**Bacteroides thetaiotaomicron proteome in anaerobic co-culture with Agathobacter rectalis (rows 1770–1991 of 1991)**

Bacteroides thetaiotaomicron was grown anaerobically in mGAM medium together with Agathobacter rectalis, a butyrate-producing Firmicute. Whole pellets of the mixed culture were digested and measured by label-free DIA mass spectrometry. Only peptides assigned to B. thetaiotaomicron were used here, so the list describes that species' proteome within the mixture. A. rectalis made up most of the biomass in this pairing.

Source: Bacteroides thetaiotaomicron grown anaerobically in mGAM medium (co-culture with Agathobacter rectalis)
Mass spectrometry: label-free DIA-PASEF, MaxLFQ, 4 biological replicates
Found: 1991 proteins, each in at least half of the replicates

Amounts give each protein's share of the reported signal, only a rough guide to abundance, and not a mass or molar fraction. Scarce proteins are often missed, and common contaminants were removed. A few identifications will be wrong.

BT_1844 (Ferric uptake regulation protein) [Q8A6N3]: 30 ppm; BT_2498 (Outer membrane efflux protein) [Q8A4U9]: 30 ppm; BT_3638 (Na+/H+ anti-porter) [Q8A1M3]: 30 ppm; BT_0243 (1-acyl-sn-glycerol-3-phosphate acyltransferase) [Q8AB68]: 30 ppm; dnaG (DNA primase) [Q8A0T9]: 30 ppm; BT_1099 (Arginase) [Q8A8R8]: 30 ppm; BT_3275 (Zinc-dependent metalloprotease) [Q8A2N0]: 30 ppm; BT_3242 (Substrate import-associated zinc metallohydrolase lipoprotein) [Q8A2R3]: 30 ppm; BT_0962 (Aldo/keto reductase) [Q8A955]: 30 ppm; BT_1897 (LemA protein) [Q8A6I7]: 30 ppm; BT_4213 (TPM domain-containing protein) [Q8A008]: 30 ppm; BT_1306 (ABC transporter ATP-binding protein) [Q8A868]: 29 ppm; bioC (Malonyl-[acyl-carrier protein] O-methyltransferase) [Q8A7S9]: 29 ppm, seen in 3 of 4; BT_0239 (Thiol:disulfide interchange protein) [Q8AB72]: 29 ppm; BT_2910 (Transcriptional regulator) [Q8A3P4]: 29 ppm; BT_0199 (Thioesterase superfamily like protein) [Q8ABB1]: 29 ppm; BT_1810 (GAF domain-containing protein) [Q8A6R6]: 29 ppm; BT_2370 (DinB-like domain-containing protein) [Q8A572]: 29 ppm; BT_3237 (Substrate import-associated zinc metallohydrolase lipoprotein) [Q8A2R8]: 29 ppm; BT_4658 (Glucuronyl hydrolase) [Q89YS3]: 29 ppm; BT_0254 (UPF0313 protein BT_0254) [Q8AB57]: 29 ppm.
BT_1889 (Phosphoglycerate mutase family protein) [Q8A6J2]: 29 ppm; BT_0640 (Fe-S oxidoreductases family 2) [Q8AA25]: 28 ppm; BT_3519 (SusC homolog) [Q8A1Y9]: 28 ppm; BT_3924 (ATP-dependent DNA helicase RecG) [Q8A0U7]: 28 ppm; BT_0890 (DNA-binding protein) [Q8A9C5]: 28 ppm; BT_4057 (histidine kinase) [Q8A0G4]: 28 ppm; BT_4627 (site-specific DNA-methyltransferase (adenine-specific)) [Q89YV4]: 28 ppm; BT_4013 (Restriction endonuclease) [Q8A0K8]: 27 ppm; BT_2355 (Site-specific DNA-methyltransferase) [Q8A587]: 27 ppm; BT_2420 (histidine kinase) [Q8A524]: 27 ppm; BT_1076 (Two-component system response regulator) [Q8A8U1]: 27 ppm; BT_2013 (Phosphohydrolase) [Q8A673]: 27 ppm; BT_0878 (ABC transporter, ATP-binding protein) [Q8A9D7]: 27 ppm; BT_1369 (DUF4348 domain-containing protein) [Q8A805]: 27 ppm; BT_3078 (5-nitroimidazole antibiotic resistance protein) [Q8A377]: 27 ppm; BT_3328 (DUF4955 domain-containing protein) [Q8A2H7]: 27 ppm; BT_2523 (alpha-L-rhamnosidase) [Q8A4S4]: 27 ppm; BT_2744 (Acetyltransferase) [Q8A459]: 27 ppm; BT_3370 (Glycoside transferase family 2) [Q8A2D5]: 26 ppm; BT_4004 (Lipid-A-disaccharide synthase) [Q8A0L7]: 26 ppm; BT_2832 (Rhomboid family protein) [Q8A3X2]: 26 ppm.
BT_0740 (Flavoredoxin) [Q8A9S5]: 26 ppm; BT_0419 (Putative pre-16S rRNA nuclease) [Q8AAP5]: 26 ppm, seen in 3 of 4; BT_1792 (Cell surface protein) [Q8A6T4]: 26 ppm; BT_3377 (Peptide O-xylosyltransferase) [Q8A2C8]: 26 ppm; BT_3997 (Transcriptional regulator) [Q8A0M4]: 26 ppm; BT_1313 (L-Ala-D/L-Glu epimerase) [Q8A861]: 26 ppm; BT_1751 (Glycine betaine transport ATP-binding protein) [Q8A6X4]: 26 ppm; BT_0917 (CinA-like protein) [Q8A998]: 26 ppm; BT_1406 (Transcriptional regulator, TetR family) [Q8A7W8]: 26 ppm, seen in 3 of 4; panD (Aspartate 1-decarboxylase) [Q89ZR7]: 26 ppm; BT_3855 (SusD homolog) [Q8A116]: 25 ppm; BT_0838 (tRNA1(Val) (adenine(37)-N6)-methyltransferase) [Q8A9H7]: 25 ppm; BT_1472 (Glycoside transferase family 2) [Q8A7Q2]: 25 ppm; BT_4347 (RNA polymerase ECF-type sigma factor) [Q89ZN0]: 25 ppm; BT_3957 (Transcriptional regulator) [Q8A0R4]: 25 ppm; BT_3021 (DUF2264 domain-containing protein) [Q8A3D3]: 25 ppm; BT_2038 (Cation efflux system protein) [Q8A648]: 25 ppm; BT_1429 (General stress protein) [Q8A7U5]: 25 ppm, seen in 2 of 4; BT_3860 (Concanavalin A-like lectin/glucanase) [Q8A111]: 25 ppm; BT_2502 (Uncharacterized protein) [Q8A4U5]: 25 ppm; BT_3349 (Endo-4-O-sulfatase) [Q8A2F6]: 24 ppm.
BT_0931 (Uncharacterized protein) [Q8A986]: 24 ppm; BT_3038 (Anti-sigma factor) [Q8A3B6]: 24 ppm; BT_4005 (NigD-like C-terminal domain-containing protein) [Q8A0L6]: 24 ppm; BT_2073 (Helicase) [Q8A613]: 24 ppm; BT_0566 (Alanyl-tRNA synthetase) [Q8AA99]: 24 ppm; BT_0961 (TonB-dependent outer membrane receptor) [Q8A956]: 24 ppm; BT_3379 (Glycoside transferase family 2) [Q8A2C6]: 24 ppm, seen in 3 of 4; BT_4389 (Purine nucleoside phosphorylase BT_4389) [Q89ZI8]: 24 ppm; BT_0757 (Beta-galactosidase) [Q8A9Q8]: 24 ppm; BT_4418 (Cell division protein ZapA) [Q89ZF9]: 23 ppm; thiE (Thiamine-phosphate synthase) [Q8AA13]: 23 ppm; BT_4599 (Transcriptional regulator) [Q89YY1]: 23 ppm, seen in 3 of 4; BT_4038 (SusD homolog) [Q8A0I3]: 23 ppm, seen in 3 of 4; BT_0561 (ABC transport system, lipoprotein) [Q8AAA4]: 23 ppm; hutI (Imidazolonepropionase) [Q8A4B1]: 23 ppm; BT_3318 (Signal peptidase I) [Q8A2I7]: 23 ppm; BT_0008 (GCN5-related N-acetyltransferase) [Q8ABV2]: 23 ppm; BT_4511 (Uncharacterized protein) [Q89Z66]: 23 ppm; BT_3367 (Glycoside transferase family 4) [Q8A2D8]: 22 ppm; BT_2098 (Fe3+ ABC transporter, periplasmic iron-binding protein) [Q8A5Y8]: 22 ppm; BT_2935 (Uncharacterized protein) [Q8A3L9]: 22 ppm.
BT_3898 (TonB) [Q8A0X3]: 22 ppm; BT_4480 (Cell surface protein) [Q89Z97]: 22 ppm; BT_3556 (Transcriptional regulator) [Q8A1V2]: 21 ppm; BT_1510 (Rpn family recombination-promoting nuclease/putative transposase) [Q8A7L4]: 21 ppm; BT_0335 (ATPase) [Q8AAX7]: 21 ppm; BT_0725 (dTDP-4-dehydrorhamnose reductase) [Q8A9U0]: 21 ppm; BT_3373 (Spermidine n1-acetyltransferase) [Q8A2D2]: 21 ppm; BT_3052 (Transcriptional regulator) [Q8A3A2]: 21 ppm; BT_4635 (Anti-sigma factor) [Q89YU6]: 21 ppm; BT_1768 (Beta-galactosidase) [Q8A6V8]: 21 ppm; BT_2095 (Surface layer protein) [Q8A5Z1]: 21 ppm; BT_2558 (Transposase) [Q8A4P1]: 21 ppm; BT_4380 (PqqD family protein) [Q89ZJ7]: 21 ppm; BT_0834 (Permease) [Q8A9I1]: 21 ppm; BT_0209 (DUF5003 domain-containing protein) [Q8ABA1]: 20 ppm; BT_3565 (TonB-dependent receptor) [Q8A1U3]: 20 ppm; rlmF (Ribosomal RNA large subunit methyltransferase F) [Q89YP0]: 20 ppm; BT_4625 (site-specific DNA-methyltransferase (adenine-specific)) [Q89YV6]: 20 ppm, seen in 3 of 4; BT_4039 (SusC homolog) [Q8A0I2]: 20 ppm; BT_0609 (Glycoside transferase family 4) [Q8AA56]: 20 ppm; BT_4258 (5-formyltetrahydrofolate cyclo-ligase) [Q89ZW3]: 20 ppm.
BT_0030 (SusD homolog) [Q8ABT0]: 20 ppm; BT_0379 (UDP-glucose 6-dehydrogenase) [Q8AAT5]: 20 ppm; BT_2923 (histidine kinase) [Q8A3N1]: 19 ppm; BT_3805 (histidine kinase) [Q8A162]: 19 ppm; BT_p548205 (Replication protein B) [Q8ABZ3]: 19 ppm; BT_1744 (S-layer protein) [Q8A6Y1]: 19 ppm; BT_2431 (Uncharacterized protein) [Q8A516]: 19 ppm; BT_0921 (Translocation and assembly module TamB C-terminal domain-containing protein) [Q8A996]: 19 ppm; BT_4412 (Transglutaminase-like protein) [Q89ZG5]: 19 ppm; BT_3091 (Regulatory protein) [Q8A364]: 19 ppm; tilS (tRNA(Ile)-lysidine synthase) [Q8A7D1]: 19 ppm; BT_2003 (Membrane peptidase) [Q8A683]: 19 ppm, seen in 3 of 4; BT_3397 (Pyruvate ferredoxin oxidoreductase) [Q8A2A8]: 19 ppm; BT_p548202 (Uncharacterized protein) [Q8ABZ6]: 19 ppm; BT_1055 (Pyruvate formate-lyase activating enzyme) [Q8A8W2]: 19 ppm; BT_3677 (DUF2264 domain-containing protein) [Q8A1I4]: 19 ppm; BT_4593 (YbbR-like domain-containing protein) [Q89YY7]: 19 ppm, seen in 3 of 4; BT_2511 (Transcription regulator) [Q8A4T6]: 18 ppm; BT_3907 (N-6 Adenine-specific DNA methylase) [Q8A0W4]: 18 ppm; BT_0583 (Membrane protein) [Q8AA82]: 18 ppm; BT_0951 (Uncharacterized protein) [Q8A966]: 18 ppm.
BT_3741 (Uncharacterized protein) [Q8A1C5]: 18 ppm; BT_4558 (tRNA(Ile)-lysidine/2-thiocytidine synthase N-terminal domain-containing protein) [Q89Z19]: 18 ppm; BT_0224 (Lipocalin-like protein) [Q8AB86]: 18 ppm, seen in 3 of 4; BT_3607 (DUF4434 domain-containing protein) [Q8A1Q2]: 18 ppm, seen in 3 of 4; BT_2278 (Lipoprotein, putative) [Q8A5G1]: 18 ppm; BT_4496 (Oxidoreductase) [Q89Z81]: 17 ppm; BT_3368 (Glycoside transferase family 4) [Q8A2D7]: 17 ppm; BT_2777 (Dynamin N-terminal domain-containing protein) [Q8A427]: 17 ppm; BT_1765 (Levanase (2,6-beta-D-fructofuranosidase)) [Q8A6W1]: 17 ppm, seen in 3 of 4; BT_2688 (Outer membrane efflux protein) [Q8A4B5]: 17 ppm; BT_1635 (histidine kinase) [Q8A790]: 17 ppm; BT_3018 (Mechano-sensitive ion channel) [Q8A3D6]: 17 ppm, seen in 2 of 4; BT_4096 (Lipolytic enzyme, G-D-S-L family) [Q8A0C5]: 17 ppm; BT_0887 (Type I restriction enzyme R protein N-terminal domain-containing protein) [Q8A9C8]: 17 ppm; BT_0754 (SusC homolog) [Q8A9R1]: 17 ppm; BT_3049 (histidine kinase) [Q8A3A5]: 17 ppm, seen in 3 of 4; BT_3187 (Penicillin-binding protein, D-alanyl-D-alanine carboxypeptidase) [Q8A2W8]: 17 ppm; BT_1340 (Lipopolysaccharide biosynthesis glycosyltransferase) [Q8A834]: 16 ppm, seen in 3 of 4; BT_1677 (Hydrolase) [Q8A748]: 16 ppm; BT_1344 (Glycoside transferase family 4) [Q8A830]: 16 ppm; BT_0767 (Para-aminobenzoate synthase component I) [Q8A9P8]: 16 ppm.
BT_0259 (Omega-amidase YafV) [Q8AB52]: 16 ppm; BT_3992 (Anti-sigma factor) [Q8A0M9]: 16 ppm; BT_1498 (Adenine DNA glycosylase) [Q8A7M6]: 16 ppm; BT_2773 (Forkhead-associated protein-like protein) [Q8A431]: 16 ppm; dapF (Diaminopimelate epimerase) [Q8AAB7]: 16 ppm; BT_2761 (Class I SAM-dependent methyltransferase) [Q8A442]: 16 ppm, seen in 3 of 4; BT_1315 (Ribonuclease BN) [Q8A859]: 15 ppm, seen in 3 of 4; BT_3262 (DUF1266 domain-containing protein) [Q8A2P3]: 15 ppm; BT_1848 (DNA helicase RecQ) [Q8A6M9]: 15 ppm; BT_2044 (RNA polymerase sigma factor) [Q8A642]: 15 ppm, seen in 2 of 4; BT_2695 (Uncharacterized protein) [Q8A4A8]: 15 ppm; BT_0168 (Nucleotidyltransferase family protein) [Q8ABE2]: 15 ppm; BT_0386 (F420H2-dehydrogenase) [Q8AAS8]: 15 ppm; miaA1 (tRNA dimethylallyltransferase 1) [Q8A018]: 15 ppm; BT_3783 (Endonuclease/exonuclease/phosphatase family protein) [Q8A183]: 15 ppm, seen in 2 of 4; BT_0543 (Glutamine synthetase) [Q8AAC2]: 15 ppm, seen in 2 of 4; BT_1256 (DUF2089 domain-containing protein) [Q8A8B1]: 14 ppm; BT_4542 (Type I restriction enzyme EcoR124II specificity protein) [Q89Z35]: 14 ppm; BT_3189 (Uncharacterized protein) [Q8A2W6]: 14 ppm; BT_4502 (SGNH hydrolase-type esterase domain-containing protein) [Q89Z75]: 14 ppm, seen in 2 of 4; tatC (Sec-independent protein translocase protein TatC) [Q8A0B8]: 14 ppm.
BT_3486 (N-acetylgalactosamine-6-sulfatase) [Q8A222]: 14 ppm; BT_1304 (Transcriptional regulator) [Q8A870]: 14 ppm; BT_4585 (Na+/H+ anitporter) [Q89YZ5]: 13 ppm; BT_1447 (histidine kinase) [Q8A7S7]: 13 ppm, seen in 3 of 4; BT_0267 (histidine kinase) [Q8AB44]: 13 ppm; BT_4315 (phosphoglycolate phosphatase) [Q89ZR1]: 13 ppm; BT_4488 (Formamidopyrimidine-DNA glycosylase) [Q89Z89]: 13 ppm, seen in 3 of 4; BT_2574 (histidine kinase) [Q8A4M5]: 13 ppm; BT_4114 (SusC homolog) [Q8A0A7]: 13 ppm, seen in 2 of 4; BT_4200 (Transcriptional regulator) [Q8A021]: 12 ppm; BT_1636 (Arylsulfatase) [Q8A789]: 12 ppm; BT_2117 (Outer membrane protein, putative) [Q8A5W9]: 12 ppm, seen in 2 of 4; BT_3353 (Snf2 family helicase) [Q8A2F2]: 12 ppm; BT_3720 (Aminotransferase) [Q8A1E6]: 12 ppm, seen in 2 of 4; BT_4104 (DNA helicase) [Q8A0B7]: 12 ppm, seen in 3 of 4; BT_2205 (Protein with phospholipase A2, active site) [Q8A5N3]: 12 ppm, seen in 3 of 4; BT_3896 (TonB) [Q8A0X5]: 12 ppm, seen in 3 of 4; BT_2391 (histidine kinase) [Q8A551]: 12 ppm; BT_1070 (Predicted phosphoadenosine phosphosulfate reductase) [Q8A8U7]: 11 ppm; BT_3004 (SWIM Zn-finger domain protein) [Q8A3F0]: 11 ppm; BT_0637 (DNA recombination protein rmuC-like protein) [Q8AA28]: 11 ppm.
BT_2512 (Cation-transporting ATPase, P-type, putative zinc-transporting ATPase) [Q8A4T5]: 11 ppm, seen in 2 of 4; BT_3183 (DUF4884 domain-containing protein) [Q8A2X2]: 11 ppm, seen in 3 of 4; BT_0506 (beta-N-acetylhexosaminidase) [Q8AAF9]: 9.1 ppm, seen in 2 of 4; rpe (Ribulose-phosphate 3-epimerase) [Q8A0S5]: 9.1 ppm, seen in 2 of 4; BT_3008 (Uncharacterized protein) [Q8A3E6]: 8.9 ppm; BT_3097 (histidine kinase) [Q8A358]: 8.8 ppm, seen in 3 of 4; dut (Deoxyuridine 5'-triphosphate nucleotidohydrolase) [Q8A245]: 8.6 ppm, seen in 2 of 4; BT_4394 (beta-N-acetylhexosaminidase) [Q89ZI3]: 8.6 ppm, seen in 3 of 4; BT_0749 (histidine kinase) [Q8A9R6]: 8.6 ppm; BT_3148 (DUF6562 domain-containing protein) [Q8A307]: 8.5 ppm, seen in 2 of 4; BT_4155 (Pectate lyase) [Q8A066]: 8.4 ppm, seen in 3 of 4; BT_4398 (TPR domain-containing protein) [Q89ZH9]: 8.3 ppm; BT_1545 (Cyclic nucleotide-binding domain-containing protein) [Q8A7H9]: 8.2 ppm; BT_1254 (Inner membrane protein) [Q8A8B3]: 8 ppm, seen in 2 of 4; BT_1776 (beta-galactosidase) [Q8A6V0]: 7.8 ppm, seen in 2 of 4; BT_1229 (Uncharacterized transporter BT_1229) [Q8A8D8]: 7.5 ppm, seen in 2 of 4; BT_0649 (Thiamine biosynthesis protein ThiH) [Q8AA16]: 7.2 ppm, seen in 2 of 4; BT_0126 (Six-hairpin glycosidase) [Q8ABI4]: 7 ppm, seen in 3 of 4; BT_3645 (histidine kinase) [Q8A1L6]: 6.4 ppm, seen in 3 of 4; BT_2202 (Outer membrane protein, probably involved in nutrient binding) [Q8A5N6]: 6.1 ppm, seen in 2 of 4; BT_4745 (YobI-like P-loop NTPase domain-containing protein) [Q89YI7]: 6.1 ppm, seen in 3 of 4.
BT_1183 (histidine kinase) [Q8A8I4]: 6.1 ppm; prmC (Release factor glutamine methyltransferase) [Q8A1D7]: 5.8 ppm; BT_4143 (Iron-sulfur cluster binding protein) [Q8A078]: 5.6 ppm, seen in 2 of 4; BT_0408 (YtxH domain-containing protein) [Q8AAQ6]: 5.5 ppm, seen in 2 of 4; BT_3980 (DUF3822 family protein) [Q8A0P1]: 5.3 ppm, seen in 2 of 4; BT_1835 (Biotin synthase) [Q8A6P2]: 5.2 ppm; BT_p548223 (Winged helix-turn-helix domain-containing protein) [Q8ABX5]: 4.7 ppm, seen in 2 of 4; BT_4482 (Radical SAM core domain-containing protein) [Q89Z95]: 4.3 ppm, seen in 2 of 4; BT_0693 (ABC transport system, membrane protein) [Q8A9X2]: 4.2 ppm, seen in 2 of 4; BT_0553 (Glutamate synthase [NADPH] large chain) [Q8AAB2]: 4.2 ppm, seen in 2 of 4; BT_4344 (DUF4011 domain-containing protein) [Q89ZN3]: 3.3 ppm, seen in 2 of 4; BT_3300 (Beta-glucosidase) [Q8A2K5]: 0.72 ppm, seen in 2 of 4.